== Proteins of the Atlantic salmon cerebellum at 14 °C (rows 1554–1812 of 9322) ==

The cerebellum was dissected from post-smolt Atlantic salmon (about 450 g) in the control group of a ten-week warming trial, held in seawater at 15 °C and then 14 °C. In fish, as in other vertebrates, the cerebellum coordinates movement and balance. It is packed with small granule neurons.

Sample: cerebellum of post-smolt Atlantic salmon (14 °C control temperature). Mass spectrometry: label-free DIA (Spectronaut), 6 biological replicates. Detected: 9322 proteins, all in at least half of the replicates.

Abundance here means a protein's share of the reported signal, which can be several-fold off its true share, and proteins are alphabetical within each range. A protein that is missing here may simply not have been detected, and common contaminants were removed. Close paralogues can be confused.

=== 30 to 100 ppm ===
{"Gene": "1433E", "Accession": "B5X4L8", "Protein name": "14-3-3 protein epsilon"}
{"Gene": "143B1", "Accession": "B5XF08", "Protein name": "14-3-3 protein theta"}
{"Gene": "2A5E", "Accession": "B5X3X0", "Protein name": "Serine/threonine protein phosphatase 2A regulatory subunit"}
{"Gene": "AASD1", "Accession": "B5X319", "Protein name": "Alanyl-tRNA synthetase domain-containing protein 1"}
{"Gene": "acadl", "Accession": "A0A1S3MXP7", "Protein name": "Long-chain specific acyl-CoA dehydrogenase, mitochondrial"}
{"Gene": "ADRM1", "Accession": "B5X4I1", "Protein name": "ADRM1"}
{"Gene": "armc6", "Accession": "A0A1S3M0F4", "Protein name": "Armadillo repeat-containing protein 6"}
{"Gene": "ARPC5", "Accession": "B5XCZ5", "Protein name": "Actin-related protein 2/3 complex subunit 5"}
{"Gene": "ATPD", "Accession": "B5XDU6", "Protein name": "ATP synthase F1 subunit delta"}
{"Gene": "atxn2l", "Accession": "A0A1S3R608", "Protein name": "Ataxin-2-like protein isoform X1"}
{"Gene": "BAP31", "Accession": "B5X317", "Protein name": "Endoplasmic reticulum transmembrane protein"}
{"Gene": "basp1", "Accession": "A0A1S3LUG0", "Protein name": "Brain acid soluble protein 1"}
{"Gene": "bgn", "Accession": "A0A1S3LGW5", "Protein name": "Biglycan"}
{"Gene": "blvra", "Accession": "A0A1S3LY77", "Protein name": "Biliverdin reductase A"}
{"Gene": "BOLA2", "Accession": "B9EL42", "Protein name": "BolA-like protein 2"}
{"Gene": "BRI3B", "Accession": "C0HBA4", "Protein name": "BRI3-binding protein"}
{"Gene": "CC50A", "Accession": "B5X0S1", "Protein name": "Cell cycle control protein"}
{"Gene": "CD59", "Accession": "B5X604", "Protein name": "CD59 glycoprotein"}
{"Gene": "CDC42", "Accession": "B5X1E9", "Protein name": "Cell division control protein 42 homolog"}
{"Gene": "ckb", "Accession": "A0A1S3R2S5", "Protein name": "creatine kinase"}
{"Gene": "clasp2", "Accession": "A0A1S3Q0U0", "Protein name": "CLIP-associating protein 2 isoform X1"}
{"Gene": "CNN3", "Accession": "B5X169", "Protein name": "Calponin"}
{"Gene": "COPD", "Accession": "B5X2H8", "Protein name": "Coatomer subunit delta"}
{"Gene": "CPLX1", "Accession": "B5X245", "Protein name": "Complexin-1"}
{"Gene": "cpt2", "Accession": "A0A1S3KJ89", "Protein name": "Carnitine O-palmitoyltransferase 2, mitochondrial"}
{"Gene": "crat", "Accession": "A0A1S3PIV7", "Protein name": "Carnitine O-acetyltransferase"}
{"Gene": "crj1a", "Accession": "A0A1S3M114", "Protein name": "Crystallin J1A isoform X1"}
{"Gene": "CSK21", "Accession": "B9EMZ5", "Protein name": "Casein kinase II subunit alpha"}
{"Gene": "cssa12h12orf10", "Accession": "A0A1S3LFA2", "Protein name": "UPF0160 protein MYG1, mitochondrial"}
{"Gene": "CT027", "Accession": "B5X3B6", "Protein name": "C20orf27"}
{"Gene": "echs1", "Accession": "B5DG66", "Protein name": "Enoyl Coenzyme A hydratase short chain 1 mitochondrial"}
{"Gene": "EF1A2", "Accession": "C0HAL2", "Protein name": "Elongation factor 1-alpha"}
{"Gene": "eif3a", "Accession": "A0A1S3RRZ4", "Protein name": "Eukaryotic translation initiation factor 3 subunit A"}
{"Gene": "eif3e", "Accession": "B5DGH9", "Protein name": "Eukaryotic translation initiation factor 3 subunit E"}
{"Gene": "EIF3G", "Accession": "B5X9A4", "Protein name": "Eukaryotic translation initiation factor 3 subunit G"}
{"Gene": "ELOB", "Accession": "B5XFL9", "Protein name": "Transcription elongation factor B polypeptide 2"}
{"Gene": "enoph1", "Accession": "B5X2D1", "Protein name": "Enolase-phosphatase E1"}
{"Gene": "eps15l1", "Accession": "A0A1S3MNF9", "Protein name": "Epidermal growth factor receptor substrate 15-like 1 isoform X1"}
{"Gene": "ERLN2", "Accession": "C0H9J4", "Protein name": "Erlin-2"}
{"Gene": "fah", "Accession": "A0A1S3KWU4", "Protein name": "Fumarylacetoacetase"}
{"Gene": "GBRL2", "Accession": "B5X5M7", "Protein name": "Gamma-aminobutyric acid receptor-associated protein-like 2"}
{"Gene": "grid2", "Accession": "A0A1S3PJY7", "Protein name": "Glutamate receptor"}
{"Gene": "H1X", "Accession": "B9EPK8", "Protein name": "Histone H1x"}
{"Gene": "HNRDL", "Accession": "C0HAL0", "Protein name": "Heterogeneous nuclear ribonucleoprotein D-like"}
{"Gene": "hsd17b4", "Accession": "A0A1S3PKY9", "Protein name": "Peroxisomal multifunctional enzyme type 2"}
{"Gene": "hsdl1", "Accession": "A0A1S3S8C7", "Protein name": "Inactive hydroxysteroid dehydrogenase-like protein 1"}
{"Gene": "IMPA1", "Accession": "C0HBE4", "Protein name": "Inositol-1-monophosphatase"}
{"Gene": "ipo5", "Accession": "A0A1S3MXD1", "Protein name": "Importin-5"}
{"Gene": "isoc1", "Accession": "B5X0W9", "Protein name": "Isochorismatase domain-containing protein 1"}
{"Gene": "K1143", "Accession": "B9EPL8", "Protein name": "K1143 protein"}
{"Gene": "kiaa0513", "Accession": "A0A1S3MNN2", "Protein name": "Uncharacterized protein KIAA0513 homolog isoform X1"}
{"Gene": "kpyk", "Accession": "A0A1S3KUW2", "Protein name": "Pyruvate kinase"}
{"Gene": "LOC100194665", "Accession": "B5DH24", "Protein name": "26S proteasome non-ATPase regulatory subunit 7 like 1"}
{"Gene": "LOC100286671", "Accession": "A0A1S3MWU4", "Protein name": "FAD synthase"}
{"Gene": "LOC100380636", "Accession": "A0A1S3S7N8", "Protein name": "5'-3' exoribonuclease"}
{"Gene": "LOC100380667", "Accession": "A0A1S3M554", "Protein name": "Cytoplasmic dynein 1 intermediate chain 1 isoform X1"}
{"Gene": "LOC100380848", "Accession": "A0A1S3KYE4", "Protein name": "Serine/threonine-protein phosphatase"}
{"Gene": "LOC106560437", "Accession": "A0A1S3KKF6", "Protein name": "alcohol dehydrogenase (NADP(+))"}
{"Gene": "LOC106560931", "Accession": "A0A1S3KMM9", "Protein name": "SUMO-activating enzyme subunit 2"}
{"Gene": "LOC106560979", "Accession": "A0A1S3KMW4", "Protein name": "Plexin-B2-like"}
{"Gene": "LOC106560995", "Accession": "A0A1S3KMZ8", "Protein name": "Protein phosphatase 1H-like isoform X1"}
{"Gene": "LOC106561138", "Accession": "A0A1S3KNQ9", "Protein name": "CAP-Gly domain-containing linker protein 1-like"}
{"Gene": "LOC106562152", "Accession": "A0A1S3KUJ0", "Protein name": "Sorbitol dehydrogenase"}
{"Gene": "LOC106562888", "Accession": "A0A1S3KXJ5", "Protein name": "Amino acid transporter"}
{"Gene": "LOC106563191", "Accession": "A0A1S3KZ43", "Protein name": "S-adenosylmethionine synthase"}
{"Gene": "LOC106563461", "Accession": "A0A1S3L0R6", "Protein name": "Ribosomal protein S6 kinase"}
{"Gene": "LOC106563750", "Accession": "A0A1S3L2B7", "Protein name": "Reticulon"}
{"Gene": "LOC106563782", "Accession": "A0A1S3L2G7", "Protein name": "Unconventional myosin-Vb-like isoform X1"}
{"Gene": "LOC106565020", "Accession": "A0A1S3L9B2", "Protein name": "Guanine nucleotide-binding protein G(Z) subunit alpha-like"}
{"Gene": "LOC106565239", "Accession": "A0A1S3L9H1", "Protein name": "thioredoxin-disulfide reductase"}
{"Gene": "LOC106565517", "Accession": "A0A1S3LCK6", "Protein name": "SWI/SNF complex subunit SMARCC2-like isoform X1"}
{"Gene": "LOC106565722", "Accession": "A0A1S3LCC6", "Protein name": "Dolichyl-diphosphooligosaccharide--protein glycosyltransferase subunit 2"}
{"Gene": "LOC106566255", "Accession": "A0A1S3LF96", "Protein name": "Pyruvate dehydrogenase E1 component subunit beta"}
{"Gene": "LOC106566310", "Accession": "A0A1S3LFH4", "Protein name": "V-type proton ATPase subunit S1-like"}
{"Gene": "LOC106566388", "Accession": "A0A1S3LFW3", "Protein name": "Transporter"}
{"Gene": "LOC106566441", "Accession": "A0A1S3LHE2", "Protein name": "Syntenin-1-like"}
{"Gene": "LOC106566652", "Accession": "A0A1S3LHE5", "Protein name": "RNA-binding protein 39-like isoform X1"}
{"Gene": "LOC106566851", "Accession": "A0A1S3LIP5", "Protein name": "MICOS complex subunit MIC10"}
{"Gene": "LOC106567059", "Accession": "A0A1S3LKL0", "Protein name": "dynamin GTPase"}
{"Gene": "LOC106567100", "Accession": "A0A1S3LLS6", "Protein name": "Adenosine deaminase"}
{"Gene": "LOC106567354", "Accession": "A0A1S3LLW4", "Protein name": "serine--tRNA ligase"}
{"Gene": "LOC106567410", "Accession": "A0A1S3LM75", "Protein name": "Calcium-transporting ATPase"}
{"Gene": "LOC106567421", "Accession": "A0A1S3LMB4", "Protein name": "Heterogeneous nuclear ribonucleoprotein H-like isoform X1"}
{"Gene": "LOC106567646", "Accession": "A0A1S3LP95", "Protein name": "Opioid-binding protein/cell adhesion molecule-like isoform X1"}
{"Gene": "LOC106567767", "Accession": "A0A1S3LPN9", "Protein name": "Non-POU domain-containing octamer-binding protein-like isoform X1"}
{"Gene": "LOC106568078", "Accession": "A0A1S3LRV8", "Protein name": "Unconventional myosin-XVIIIa-like"}
{"Gene": "LOC106568192", "Accession": "A0A1S3LS69", "Protein name": "Serine/arginine-rich splicing factor 9-like"}
{"Gene": "LOC106568726", "Accession": "A0A1S3LW27", "Protein name": "Plasminogen activator inhibitor 1 RNA-binding protein-like isoform X2"}
{"Gene": "LOC106568763", "Accession": "A0A1S3LVK3", "Protein name": "Nucleolin-like"}
{"Gene": "LOC106568956", "Accession": "A0A1S3LWK2", "Protein name": "Dipeptidyl peptidase 9-like isoform X1"}
{"Gene": "LOC106569002", "Accession": "A0A1S3LX28", "Protein name": "Coatomer subunit beta'-like"}
{"Gene": "LOC106569503", "Accession": "A0A1S3LZN7", "Protein name": "Anion exchange protein"}
{"Gene": "LOC106569583", "Accession": "A0A1S3M0B1", "Protein name": "Cell adhesion molecule 3-like isoform X1"}
{"Gene": "LOC106569807", "Accession": "A0A1S3M131", "Protein name": "non-specific serine/threonine protein kinase"}
{"Gene": "LOC106570010", "Accession": "A0A1S3M2S0", "Protein name": "Adaptin ear-binding coat-associated protein 1-like"}
{"Gene": "LOC106570522", "Accession": "A0A1S3M618", "Protein name": "3-hydroxyisobutyrate dehydrogenase"}
{"Gene": "LOC106570802", "Accession": "A0A1S3M761", "Protein name": "Calcium/calmodulin-dependent protein kinase type II subunit beta-like isoform X1"}
{"Gene": "LOC106571213", "Accession": "A0A1S3M8D5", "Protein name": "Melanoma inhibitory activity protein 3-like isoform X1"}
{"Gene": "LOC106571395", "Accession": "A0A1S3M9P5", "Protein name": "Cation-independent mannose-6-phosphate receptor-like isoform X1"}
{"Gene": "LOC106571950", "Accession": "A0A1S3MD74", "Protein name": "Glycerol-3-phosphate dehydrogenase"}
{"Gene": "LOC106572011", "Accession": "A0A1S3MDA0", "Protein name": "Dolichyl-diphosphooligosaccharide--protein glycosyltransferase 48 kDa subunit"}
{"Gene": "LOC106572599", "Accession": "A0A1S3MH49", "Protein name": "SAP domain-containing ribonucleoprotein-like isoform X1"}
{"Gene": "LOC106572868", "Accession": "A0A1S3MII9", "Protein name": "Adenosylhomocysteinase"}
{"Gene": "LOC106573085", "Accession": "A0A1S3MJI2", "Protein name": "Contactin-1a-like"}
{"Gene": "LOC106573361", "Accession": "A0A1S3ML54", "Protein name": "GTPase HRas-like"}
{"Gene": "LOC106573753", "Accession": "A0A1S3MP04", "Protein name": "Purine nucleoside phosphorylase"}
{"Gene": "LOC106573818", "Accession": "A0A1S3MP94", "Protein name": "Calreticulin"}
{"Gene": "LOC106573976", "Accession": "A0A1S3MNY7", "Protein name": "GTP-binding protein Di-Ras1"}
{"Gene": "LOC106574433", "Accession": "A0A1S3MRM5", "Protein name": "Inactive dipeptidyl peptidase 10-like isoform X1"}
{"Gene": "LOC106574620", "Accession": "A0A1S3MSF5", "Protein name": "phosphatidylinositol-3,4-bisphosphate 4-phosphatase"}
{"Gene": "LOC106574721", "Accession": "A0A1S3MTW3", "Protein name": "Calcipressin-1-like"}
{"Gene": "LOC106575376", "Accession": "A0A1S3MVV2", "Protein name": "UDP-glucose:glycoprotein glucosyltransferase 1-like isoform X1"}
{"Gene": "LOC106575478", "Accession": "A0A1S3MXJ1", "Protein name": "Mitotic checkpoint protein BUB3 isoform X1"}
{"Gene": "LOC106575483", "Accession": "A0A1S3MXJ7", "Protein name": "Paralemmin-1-like"}
{"Gene": "LOC106575498", "Accession": "A0A1S3MWC5", "Protein name": "Probable ubiquitin carboxyl-terminal hydrolase FAF-X"}
{"Gene": "LOC106575551", "Accession": "A0A1S3MXY2", "Protein name": "Importin subunit alpha"}
{"Gene": "LOC106575774", "Accession": "A0A1S3MXW7", "Protein name": "Glycerol-3-phosphate dehydrogenase, mitochondrial"}
{"Gene": "LOC106575822", "Accession": "A0A1S3MXN1", "Protein name": "LanC-like protein 1"}
{"Gene": "LOC106576033", "Accession": "A0A1S3MYK9", "Protein name": "Leukotriene A(4) hydrolase"}
{"Gene": "LOC106576751", "Accession": "A0A1S3N2A6", "Protein name": "Glutathione S-transferase kappa"}
{"Gene": "LOC106576963", "Accession": "A0A1S3N3P6", "Protein name": "Rap1 GTPase-GDP dissociation stimulator 1-like"}
{"Gene": "LOC106576984", "Accession": "A0A1S3N3P2", "Protein name": "Isoaspartyl peptidase/L-asparaginase"}
{"Gene": "LOC106577008", "Accession": "A0A1S3N3T3", "Protein name": "Bifunctional 3'-phosphoadenosine 5'-phosphosulfate synthase 2-like"}
{"Gene": "LOC106577496", "Accession": "A0A1S3N6I7", "Protein name": "Actin-binding LIM protein 2-like isoform X1"}
{"Gene": "LOC106577506", "Accession": "A0A1S3N6Y0", "Protein name": "Apolipoprotein Eb-like"}
{"Gene": "LOC106577530", "Accession": "A0A1S3N7S2", "Protein name": "RNA-binding protein 4.1-like isoform X1"}
{"Gene": "LOC106577801", "Accession": "A0A1S3N8L4", "Protein name": "GMP reductase"}
{"Gene": "LOC106577911", "Accession": "A0A1S3N8U0", "Protein name": "Dynactin subunit 1"}
{"Gene": "LOC106578050", "Accession": "A0A1S3NA10", "Protein name": "Prefoldin subunit 3"}
{"Gene": "LOC106578876", "Accession": "A0A1S3NDR3", "Protein name": "WW domain-binding protein 2-like"}
{"Gene": "LOC106579706", "Accession": "A0A1S3NIT1", "Protein name": "Proteasome activator complex subunit 2-like"}
{"Gene": "LOC106579976", "Accession": "A0A1S3NKY6", "Protein name": "Golgi-associated plant pathogenesis-related protein 1-like isoform X1"}
{"Gene": "LOC106580423", "Accession": "A0A1S3NNW9", "Protein name": "Clathrin heavy chain"}
{"Gene": "LOC106580446", "Accession": "A0A1S3NP26", "Protein name": "Aminopeptidase W07G4.4"}
{"Gene": "LOC106580895", "Accession": "A0A1S3NR53", "Protein name": "Synaptosomal-associated protein"}
{"Gene": "LOC106581500", "Accession": "A0A1S3NUZ8", "Protein name": "small monomeric GTPase"}
{"Gene": "LOC106582233", "Accession": "A0A1S3NYX0", "Protein name": "Serine/arginine repetitive matrix protein 1-like"}
{"Gene": "LOC106582286", "Accession": "A0A1S3NZ75", "Protein name": "Microtubule-associated protein"}
{"Gene": "LOC106582679", "Accession": "A0A1S3P1N6", "Protein name": "RNA helicase"}
{"Gene": "LOC106583025", "Accession": "A0A1S3P3W5", "Protein name": "26S proteasome non-ATPase regulatory subunit 6"}
{"Gene": "LOC106583035", "Accession": "A0A1S3P3U1", "Protein name": "Succinate--CoA ligase"}
{"Gene": "LOC106583332", "Accession": "A0A1S3P5P1", "Protein name": "ADP-ribosylation factor GTPase-activating protein 1-like isoform X1"}
{"Gene": "LOC106583638", "Accession": "A0A1S3P7F6", "Protein name": "10-formyltetrahydrofolate dehydrogenase"}
{"Gene": "LOC106583712", "Accession": "A0A1S3P7Y8", "Protein name": "Collagen alpha-1(II) chain isoform X1"}
{"Gene": "LOC106584046", "Accession": "A0A1S3P9L4", "Protein name": "dimethylargininase"}
{"Gene": "LOC106584381", "Accession": "A0A1S3PBS1", "Protein name": "Vesicle-trafficking protein SEC22b-B-like isoform X1"}
{"Gene": "LOC106584403", "Accession": "A0A1S3PBY1", "Protein name": "Hepatoma-derived growth factor-related protein 2-like"}
{"Gene": "LOC106584721", "Accession": "A0A1S3PDP0", "Protein name": "Sulfide:quinone oxidoreductase, mitochondrial-like"}
{"Gene": "LOC106584722", "Accession": "A0A1S3PDN4", "Protein name": "COP9 signalosome complex subunit 2-like isoform X1"}
{"Gene": "LOC106585202", "Accession": "A0A1S3PGR8", "Protein name": "Succinyl-CoA:3-ketoacid-coenzyme A transferase"}
{"Gene": "LOC106585458", "Accession": "A0A1S3PHM5", "Protein name": "SWI/SNF-related matrix-associated actin-dependent regulator of chromatin subfamily B member 1"}
{"Gene": "LOC106586642", "Accession": "A0A1S3PPL3", "Protein name": "Nectin-3-like isoform X1"}
{"Gene": "LOC106586650", "Accession": "A0A1S3PQV5", "Protein name": "[tau protein] kinase"}
{"Gene": "LOC106587081", "Accession": "A0A1S3PSB1", "Protein name": "Ryanodine receptor 3-like isoform X1"}
{"Gene": "LOC106587616", "Accession": "A0A1S3PVE0", "Protein name": "Talin-2-like"}
{"Gene": "LOC106588656", "Accession": "A0A1S3Q054", "Protein name": "Alpha-internexin-like isoform X1"}
{"Gene": "LOC106588808", "Accession": "A0A1S3Q2T7", "Protein name": "Dynein light intermediate chain"}
{"Gene": "LOC106589122", "Accession": "A0A1S3Q4I1", "Protein name": "Protein FAM91A1 isoform X1"}
{"Gene": "LOC106589896", "Accession": "A0A1S3Q732", "Protein name": "Nuclear protein localization protein 4 homolog isoform X1"}
{"Gene": "LOC106589936", "Accession": "A0A1S3Q7E1", "Protein name": "CDGSH iron-sulfur domain-containing protein 1-like isoform X1"}
{"Gene": "LOC106592882", "Accession": "A0A1S3QIV6", "Protein name": "cAMP-regulated phosphoprotein 19-like isoform X1"}
{"Gene": "LOC106593347", "Accession": "A0A1S3QLB6", "Protein name": "ATP-dependent 6-phosphofructokinase, liver type-like"}
{"Gene": "LOC106596941", "Accession": "A0A1S3QW45", "Protein name": "Huntingtin-like isoform X1"}
{"Gene": "LOC106597294", "Accession": "A0A1S3QV60", "Protein name": "Collagen alpha-1(VI) chain-like"}
{"Gene": "LOC106599029", "Accession": "A0A1S3R1F5", "Protein name": "Homer protein homolog 3-like isoform X1"}
{"Gene": "LOC106599468", "Accession": "A0A1S3R1F8", "Protein name": "Receptor-type tyrosine-protein phosphatase N2-like isoform X1"}
{"Gene": "LOC106600692", "Accession": "A0A1S3R7I8", "Protein name": "U1 small nuclear ribonucleoprotein 70 kDa"}
{"Gene": "LOC106600993", "Accession": "A0A1S3R7F8", "Protein name": "Synaptic vesicle membrane protein VAT-1 homolog"}
{"Gene": "LOC106601192", "Accession": "A0A1S3R946", "Protein name": "Nuclear factor 1"}
{"Gene": "LOC106601425", "Accession": "A0A1S3R9S3", "Protein name": "Ras-related protein Rab-37-like isoform X1"}
{"Gene": "LOC106601595", "Accession": "A0A1S3RAK1", "Protein name": "dynamin GTPase"}
{"Gene": "LOC106601855", "Accession": "A0A1S3RCA7", "Protein name": "RNA-binding protein with serine-rich domain 1-like isoform X2"}
{"Gene": "LOC106602389", "Accession": "A0A1S3REB9", "Protein name": "High mobility group protein B2-like isoform X1"}
{"Gene": "LOC106602756", "Accession": "A0A1S3RFI8", "Protein name": "Succinate--CoA ligase"}
{"Gene": "LOC106602804", "Accession": "B5DGY8", "Protein name": "40S ribosomal protein S6"}
{"Gene": "LOC106602952", "Accession": "A0A1S3RGW4", "Protein name": "Wiskott-Aldrich syndrome protein family member"}
{"Gene": "LOC106603048", "Accession": "A0A1S3RHE6", "Protein name": "Matrin-3-like"}
{"Gene": "LOC106603170", "Accession": "A0A1S3RJF8", "Protein name": "FUN14 domain-containing protein 1A-like isoform X1"}
{"Gene": "LOC106603211", "Accession": "A0A1S3RJR5", "Protein name": "Nucleophosmin"}
{"Gene": "LOC106603279", "Accession": "A0A1S3RIU7", "Protein name": "Unconventional myosin-XVIIIa-like isoform X1"}
{"Gene": "LOC106603397", "Accession": "A0A1S3RJS3", "Protein name": "Serrate RNA effector molecule homolog"}
{"Gene": "LOC106603645", "Accession": "A0A1S3RLB6", "Protein name": "Dihydropyrimidinase-related protein 5-like isoform X1"}
{"Gene": "LOC106603702", "Accession": "A0A1S3RLI3", "Protein name": "RNA-binding protein Nova-1-like isoform X1"}
{"Gene": "LOC106603767", "Accession": "A0A1S3RNL9", "Protein name": "enoyl-CoA hydratase"}
{"Gene": "LOC106603877", "Accession": "A0A1S3RPC5", "Protein name": "Transcription elongation regulator 1-like"}
{"Gene": "LOC106603967", "Accession": "A0A1S3RN49", "Protein name": "Core histone macro-H2A"}
{"Gene": "LOC106604140", "Accession": "A0A1S3RP21", "Protein name": "Matrin-3-like isoform X1"}
{"Gene": "LOC106604160", "Accession": "A0A1S3RNY9", "Protein name": "Dynactin subunit 4"}
{"Gene": "LOC106604399", "Accession": "A0A1S3RQC6", "Protein name": "Transcriptional activator protein Pur-alpha-like"}
{"Gene": "LOC106604549", "Accession": "A0A1S3RR18", "Protein name": "Protein farnesyltransferase/geranylgeranyltransferase type-1 subunit alpha-like isoform X1"}
{"Gene": "LOC106604729", "Accession": "A0A1S3RTJ5", "Protein name": "Disks large homolog 3-like isoform X1"}
{"Gene": "LOC106605470", "Accession": "A0A1S3RWM3", "Protein name": "Calbindin"}
{"Gene": "LOC106605617", "Accession": "A0A1S3RXF3", "Protein name": "Amyloid-like protein 1 isoform X1"}
{"Gene": "LOC106606187", "Accession": "A0A1S3S016", "Protein name": "Oxidoreductase GLYR1"}
{"Gene": "LOC106606314", "Accession": "A0A1S3S0G4", "Protein name": "Hepatocyte growth factor-regulated tyrosine kinase substrate"}
{"Gene": "LOC106606436", "Accession": "A0A1S3S0Z2", "Protein name": "Pyrroline-5-carboxylate reductase"}
{"Gene": "LOC106606496", "Accession": "A0A1S3S1C0", "Protein name": "Coronin"}
{"Gene": "LOC106606880", "Accession": "A0A1S3S326", "Protein name": "TBC1 domain family member 17-like"}
{"Gene": "LOC106607775", "Accession": "A0A1S3S8C6", "Protein name": "Gap junction protein"}
{"Gene": "LOC106608004", "Accession": "A0A1S3S9R4", "Protein name": "Echinoderm microtubule-associated protein-like 6 isoform X1"}
{"Gene": "LOC106608134", "Accession": "A0A1S3SAI4", "Protein name": "Serine/threonine protein phosphatase 2A regulatory subunit"}
{"Gene": "LOC106608331", "Accession": "A0A1S3SBJ8", "Protein name": "Sodium/calcium exchanger 1-like isoform X1"}
{"Gene": "LOC106608589", "Accession": "A0A1S3SCN7", "Protein name": "Reticulon"}
{"Gene": "LOC106608861", "Accession": "A0A1S3SDV1", "Protein name": "Prostaglandin reductase 1"}
{"Gene": "LOC106609227", "Accession": "A0A1S3SFX7", "Protein name": "Dynamin-1-like protein isoform X1"}
{"Gene": "LOC106609934", "Accession": "A0A1S3SJD0", "Protein name": "Catenin alpha-2-like"}
{"Gene": "LOC106609944", "Accession": "A0A1S3SJF3", "Protein name": "Oxysterol-binding protein"}
{"Gene": "LOC106610436", "Accession": "A0A1S3SLT4", "Protein name": "Zinc finger protein 638-like isoform X1"}
{"Gene": "LOC106610570", "Accession": "A0A1S3SM57", "Protein name": "Dihydropyrimidinase-related protein 1-like"}
{"Gene": "LOC106610956", "Accession": "A0A1S3SP86", "Protein name": "Eukaryotic translation initiation factor 5"}
{"Gene": "LOC106611263", "Accession": "A0A1S3SQY9", "Protein name": "Gephyrin-like isoform X1"}
{"Gene": "LOC106611384", "Accession": "A0A1S3SRP9", "Protein name": "Multifunctional fusion protein"}
{"Gene": "LOC106611702", "Accession": "A0A1S3STJ6", "Protein name": "Pre-mRNA-processing factor 19"}
{"Gene": "LOC106612430", "Accession": "A0A1S3SXE7", "Protein name": "hexokinase"}
{"Gene": "LOC106612570", "Accession": "A0A1S3SYA6", "Protein name": "A-kinase anchor protein SPHKAP-like isoform X1"}
{"Gene": "LOC106612594", "Accession": "A0A1S3SYE1", "Protein name": "SUMO-activating enzyme subunit 1-like"}
{"Gene": "LOC106613806", "Accession": "A0A1S3T5N9", "Protein name": "AP-3 complex subunit delta-1-like isoform X1"}
{"Gene": "LSM6", "Accession": "B9EL52", "Protein name": "U6 snRNA-associated Sm-like protein LSm6"}
{"Gene": "MEPD", "Accession": "B5X1B9", "Protein name": "Thimet oligopeptidase"}
{"Gene": "MLP3B", "Accession": "B5X4U6", "Protein name": "Microtubule-associated proteins 1A/1B light chain 3B"}
{"Gene": "mmab", "Accession": "A0A1S3NLG5", "Protein name": "Cob(I)yrinic acid a,c-diamide adenosyltransferase, mitochondrial"}
{"Gene": "MT-ND1", "Accession": "Q37676", "Protein name": "NADH-ubiquinone oxidoreductase chain 1"}
{"Gene": "ncan", "Accession": "A0A1S3MLW8", "Protein name": "Neurocan core protein"}
{"Gene": "nme1", "Accession": "B5DGC6", "Protein name": "Nucleoside diphosphate kinase"}
{"Gene": "npm", "Accession": "A0A1S3KZD4", "Protein name": "Nucleophosmin"}
{"Gene": "nudt9", "Accession": "A0A1S3R6L1", "Protein name": "ADP-ribose pyrophosphatase, mitochondrial isoform X1"}
{"Gene": "pmvk", "Accession": "A0A1S3NNK2", "Protein name": "Phosphomevalonate kinase"}
{"Gene": "ppid", "Accession": "B5DG44", "Protein name": "Peptidyl-prolyl cis-trans isomerase D-like"}
{"Gene": "ppp1cc", "Accession": "A0A1S3NKD2", "Protein name": "Serine/threonine-protein phosphatase"}
{"Gene": "PRDX6", "Accession": "B5X838", "Protein name": "Peroxiredoxin-6"}
{"Gene": "prpf39", "Accession": "A0A1S3MB64", "Protein name": "Pre-mRNA-processing factor 39 isoform X1"}
{"Gene": "PSA6", "Accession": "B5X619", "Protein name": "Proteasome subunit alpha type"}
{"Gene": "PSA7", "Accession": "B9EM89", "Protein name": "Proteasome subunit alpha type"}
{"Gene": "PSB1A", "Accession": "B5X8C2", "Protein name": "Proteasome subunit beta"}
{"Gene": "rabl6", "Accession": "A0A1S3NP85", "Protein name": "Rab-like protein 6 isoform X1"}
{"Gene": "RAD21", "Accession": "B5X3C3", "Protein name": "Double-strand-break repair protein rad21 homolog"}
{"Gene": "rala", "Accession": "A0A1S3QXD7", "Protein name": "Ras-related protein Ral-A"}
{"Gene": "ric8a", "Accession": "A0A1S3KRK3", "Protein name": "Synembryn"}
{"Gene": "RS14", "Accession": "B5DGX1", "Protein name": "40S ribosomal protein S14"}
{"Gene": "RSMB", "Accession": "B5XAK0", "Protein name": "Small nuclear ribonucleoprotein-associated protein"}
{"Gene": "rtn3", "Accession": "A0A1S3N6I0", "Protein name": "Reticulon"}
{"Gene": "salarin", "Accession": "Q70SU8", "Protein name": "Cystein proteinase inhibitor protein salarin"}
{"Gene": "sdcbp", "Accession": "A0A1S3Q902", "Protein name": "Syntenin-1 isoform X2"}
{"Gene": "sdr39u1", "Accession": "B5DG84", "Protein name": "Epimerase family protein SDR39U1"}
{"Gene": "slc7a3", "Accession": "A0A1S3RTF1", "Protein name": "Cationic amino acid transporter 3"}
{"Gene": "stxbp5", "Accession": "A0A1S3MCI4", "Protein name": "Syntaxin-binding protein 5 isoform X1"}
{"Gene": "SYRC", "Accession": "B5X4E3", "Protein name": "Arginine--tRNA ligase, cytoplasmic"}
{"Gene": "TBCA", "Accession": "B5X9U4", "Protein name": "Tubulin-specific chaperone A"}
{"Gene": "THIM", "Accession": "B5X2A5", "Protein name": "3-ketoacyl-CoA thiolase, mitochondrial"}
{"Gene": "TMED9", "Accession": "B5X3D5", "Protein name": "Transmembrane emp24 domain-containing protein 9"}
{"Gene": "tpp2", "Accession": "A0A1S3MTZ0", "Protein name": "Tripeptidyl-peptidase 2"}
{"Gene": "TPPC3", "Accession": "B5XF06", "Protein name": "Trafficking protein particle complex subunit"}
{"Gene": "TXD14", "Accession": "C0HB02", "Protein name": "Thioredoxin domain-containing protein 14"}
{"Gene": "UB2V2", "Accession": "B5X5C2", "Protein name": "Ubiquitin-conjugating enzyme E2 variant 2"}
{"Gene": "ube2l3", "Accession": "A0A1S3PK88", "Protein name": "Ubiquitin-conjugating enzyme E2 L3"}
{"Gene": "vat1", "Accession": "A0A1S3NFL0", "Protein name": "Synaptic vesicle membrane protein VAT-1 homolog"}
{"Gene": "VIGLN", "Accession": "C0HA19", "Protein name": "Vigilin"}
{"Gene": "VPS29", "Accession": "B5X686", "Protein name": "Vacuolar protein sorting-associated protein 29"}
{"Gene": "zadh2", "Accession": "A0A1S3P6Q1", "Protein name": "Zinc-binding alcohol dehydrogenase domain-containing protein 2"}